# Importin subunit alpha (LOC100792804), Glycine max

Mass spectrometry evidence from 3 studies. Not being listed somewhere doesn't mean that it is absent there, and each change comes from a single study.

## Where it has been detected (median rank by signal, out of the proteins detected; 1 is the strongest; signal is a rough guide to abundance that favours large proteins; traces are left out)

• leaf (Glycine max with Tetranychus urticae)  #160 of 840 (1 study)
• alternative protein food  #2000 of 4300 (1 study)
• root  #3400 of 5500 (1 study)